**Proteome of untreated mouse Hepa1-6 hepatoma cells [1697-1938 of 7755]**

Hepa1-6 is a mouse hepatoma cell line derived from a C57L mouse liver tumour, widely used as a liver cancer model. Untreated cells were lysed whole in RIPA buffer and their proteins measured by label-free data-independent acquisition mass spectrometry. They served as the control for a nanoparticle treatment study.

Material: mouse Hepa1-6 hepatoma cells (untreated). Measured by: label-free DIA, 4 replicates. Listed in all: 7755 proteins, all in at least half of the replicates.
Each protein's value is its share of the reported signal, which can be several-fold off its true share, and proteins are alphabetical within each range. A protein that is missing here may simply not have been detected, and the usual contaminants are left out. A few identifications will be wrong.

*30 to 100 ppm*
- Acaa1a [Q921H8]
- Acaca [Q5SWU9]
- Actr8 [Q8R2S9]
- Agap1 [Q8BXK8]
- Aip [O08915]
- Ak2 [Q9WTP6]
- Akr7a2 [Q8CG76]
- Anapc4 [Q91W96]
- Ankzf1 [Q80UU1]
- Ap2s1 [P62743]
- Ap3b1 [Q9Z1T1]
- Apoo [Q9DCZ4]
- Arfgap1 [Q9EPJ9]
- Arfgap2 [Q99K28]
- Arhgap35 [Q91YM2]
- Arhgef40 [Q3UPH7]
- Arl8a [Q8VEH3]
- Atg16l1 [Q8C0J2]
- Atl3 [Q91YH5]
- Baz2a [Q91YE5]
- Bin1 [O08539]
- Blvra [Q9CY64]
- Bop1 [P97452]
- Bpgm [P15327]
- Cad [B2RQC6]
- Cbr1 [P48758]
- Ccdc134 [Q8C7V8]
- Cd2bp2 [Q9CWK3]
- Cdh17 [Q9R100]
- Cdk4 [P30285]
- Cebpz [P53569]
- Celf1 [P28659]
- Cep55 [Q8BT07]
- Cept1 [Q8BGS7]
- Ckap5 [A2AGT5]
- Cks1b [P61025]
- Clic4 [Q9QYB1]
- Clip1 [Q922J3]
- Cmas [Q99KK2]
- Cnot3 [Q8K0V4]
- Cops3 [O88543]
- Cops4 [O88544]
- Cops7a [Q9CZ04]
- Coq4 [Q8BGB8]
- Coro1b [Q9WUM3]
- Cox6b1 [P56391]
- Cpsf1 [Q9EPU4]
- Crkl [P47941]
- Crlf3 [Q9Z2L7]
- Ctnna1 [P26231]
- Ctsa [P16675]
- Ctsz [Q9WUU7]
- Cul2 [Q9D4H8]
- Cux1 [P53564]
- Cxadr [P97792]
- Cyp1a1 [P00184]
- Ddx10 [Q80Y44]
- Ddx27 [Q921N6]
- Ddx42 [Q810A7]
- Ddx46 [Q569Z5]
- Ddx55 [Q6ZPL9]
- Dennd6a [Q8BH65]
- Dhrs7b [Q99J47]
- Dis3 [Q9CSH3]
- Dlg1 [Q811D0]
- Dnajc8 [Q6NZB0]
- Dpm1 [O70152]
- Ecd [Q9CS74]
- Ecpas [Q6PDI5]
- Eif4g3 [Q80XI3]
- Eif5 [P59325]
- Emc2 [Q9CRD2]
- Emc8 [O70378]
- Emd [O08579]
- Emg1 [O35130]
- Eml2 [Q7TNG5]
- Eno3 [P21550]
- Epm2aip1 [Q8VEH5]
- Erlin2 [Q8BFZ9]
- Faf2 [Q3TDN2]
- Fam136a [Q9CR98]
- Fastkd2 [Q922E6]
- Ferry3 [Q91YN0]
- Fis1 [Q9CQ92]
- Fkbp2 [P45878]
- Galm [Q8K157]
- Galnt1 [O08912]
- Gemin8 [Q8BHE1]
- Gfpt2 [Q9Z2Z9]
- Gng12 [Q9DAS9]
- Golph3 [Q9CRA5]
- Golt1b [Q9CR60]
- Grb2 [Q60631]
- Grb7 [Q03160]
- Gtpbp4 [Q99ME9]
- Hcfc1 [Q61191]
- Hdhd2 [Q3UGR5]
- Hint2 [Q9D0S9]
- Hmgcs1 [Q8JZK9]
- Hnrnpll [Q921F4]
- Iars2 [Q8BIJ6]
- Ilk [O55222]
- Imp3 [Q921Y2]
- Impdh1 [P50096]
- Inpp5b [Q8K337]
- Inpp5f [Q8CDA1]
- Isyna1 [Q9JHU9]
- Kdm1a [Q6ZQ88]
- Klc1 [O88447]
- Klhdc4 [Q921I2]
- Kpna4 [O35343]
- Kras [P32883]
- Lactb2 [Q99KR3]
- Lamtor1 [Q9CQ22]
- Larp4 [Q8BWW4]
- Las1l [A2BE28]
- Lrp6 [O88572]
- Lrrfip1 [Q3UZ39]
- Luc7l3 [Q5SUF2]
- Map4k3 [Q99JP0]
- Map7d1 [A2AJI0]
- Mapk14 [P47811]
- Memo1 [Q91VH6]
- Mettl13 [Q91YR5]
- Mgat2 [Q921V5]
- Mgst2 [A2RST1]
- Mmut [P16332]
- Morc3 [F7BJB9]
- Mospd2 [Q9CWP6]
- Mprip [P97434]
- Mpst [Q99J99]
- Mrps15 [Q9DC71]
- Mrps21 [P58059]
- Mtdh [Q80WJ7]
- Mthfd1l [Q3V3R1]
- Mthfd2 [P18155]
- Mtrex [Q9CZU3]
- Myg1 [Q9JK81]
- Nadk2 [Q8C5H8]
- Nampt [Q99KQ4]
- Napg [Q9CWZ7]
- Natd1 [Q9DBW3]
- Ndufs7 [Q9DC70]
- Ndufv2 [Q9D6J6]
- Nenf [Q9CQ45]
- Nf2 [P46662]
- Nfkb2 [Q9WTK5]
- Nhp2 [Q9CRB2]
- Nnt [Q61941]
- Nubp2 [Q9R061]
- Nucb1 [Q02819]
- Nudt2 [P56380]
- Nufip2 [Q5F2E7]
- Numa1 [E9Q7G0]
- Nup43 [P59235]
- Nup50 [Q9JIH2]
- Nvl [Q9DBY8]
- Nxf1 [Q99JX7]
- Ogt [Q8CGY8]
- Oplah [Q8K010]
- P4ha1 [Q60715]
- Pabpn1 [Q8CCS6]
- Pak1ip1 [Q9DCE5]
- Papolg [Q6PCL9]
- Pbrm1 [Q8BSQ9]
- Pck2 [Q8BH04]
- Pde12 [Q3TIU4]
- Pfkp [Q9WUA3]
- Pgm5 [Q8BZF8]
- Pgs1 [Q8BHF7]
- Phf5a [P83870]
- Pi4k2b [Q8CBQ5]
- Pi4ka [E9Q3L2]
- Pin4 [Q9CWW6]
- Pno1 [Q9CPS7]
- Ppp1r12a [Q9DBR7]
- Ppp1r7 [Q3UM45]
- Ppp2r1b [Q7TNP2]
- Ppp3r1 [Q63810]
- Prmt3 [Q922H1]
- Prpf6 [Q91YR7]
- Psap [Q61207]
- Psme2 [P97372]
- Pspc1 [Q8R326]
- Ptpra [P18052]
- Pum3 [Q8BKS9]
- Rab34 [Q64008]
- Rab4a [P56371]
- Rabep1 [O35551]
- Rad21 [Q61550]
- Rbbp5 [Q8BX09]
- Rbm10 [Q99KG3]
- Rbms1 [Q91W59]
- Rnmt [Q9D0L8]
- RO60 [O08848]
- Rraga [Q80X95]
- Rrp12 [Q6P5B0]
- Sacs [Q9JLC8]
- Sec31a [Q3UPL0]
- Seh1l [Q8R2U0]
- Sgms2 [Q9D4B1]
- Sh3gl1 [Q62419]
- Shtn1 [Q8K2Q9]
- Sirt2 [Q8VDQ8]
- Skic3 [F8VPK0]
- Slc25a13 [Q9QXX4]
- Slc25a37 [Q920G8]
- Slc39a4 [Q78IQ7]
- Slc4a2 [P13808]
- Smpd4 [Q6ZPR5]
- Snap23 [O09044]
- Snrnp40 [Q6PE01]
- Sowahc [Q8C0J6]
- Sra1 [Q80VJ2]
- Srsf10 [Q9R0U0]
- Ssbp1 [Q9CYR0]
- Sting1 [Q3TBT3]
- Stk24 [Q99KH8]
- Stk25 [Q9Z2W1]
- Suv39h1 [O54864]
- Timm8b [P62077]
- Tm9sf1 [Q9DBU0]
- Tm9sf3 [Q9ET30]
- Tma7 [Q8K003]
- Tmed4 [Q8R1V4]
- Tmem59 [Q9QY73]
- Trim32 [Q8CH72]
- Ubr4 [A2AN08]
- Upf2 [A2AT37]
- Uso1 [Q9Z1Z0]
- Utp20 [Q5XG71]
- Utp23 [Q9CX11]
- Utp4 [Q8R2N2]
- Vcl [Q64727]
- Vps37b [Q8R0J7]
- Vps41 [Q5KU39]
- Wdhd1 [P59328]
- Wnk1 [P83741]
- Xrn1 [P97789]
- Xrn2 [Q9DBR1]
- Zbtb20 [Q8K0L9]
- Znf622 [Q91VY9]